**Pseudomonas aeruginosa PA14 lacking the tRNA hydroxylases TrhP and TrhO versus wild type in LB medium**

TrhP and TrhO hydroxylate uridine at wobble position 34 of selected tRNAs. Through two alternative routes they form 5-hydroxyuridine, the precursor of the xo5U family of modifications, and the TrhP route draws on chorismate metabolism. Whole-cell proteins of a PA14 mutant lacking both enzymes were compared with wild type, both grown in LB medium, using label-free mass spectrometry.

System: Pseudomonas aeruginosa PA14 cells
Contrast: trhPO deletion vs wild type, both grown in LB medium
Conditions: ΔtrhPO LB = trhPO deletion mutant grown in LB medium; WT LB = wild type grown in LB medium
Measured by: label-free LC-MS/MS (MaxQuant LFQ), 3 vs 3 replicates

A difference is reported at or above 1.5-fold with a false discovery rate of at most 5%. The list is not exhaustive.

Of 1622 proteins tested, 1 was higher and none lower in “ΔtrhPO LB” than in “WT LB”.

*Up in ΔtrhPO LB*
Gene or accession,Fold,q
PA14_60850,2×,0.03

Removing both tRNA hydroxylases left the proteome almost unchanged; one protein, PA14_60850, rose about twofold. The same shift appears in the mutant grown in minimal M9 medium. This fits the view that losing these modifications acts mainly through metabolism, not through broad changes in protein levels.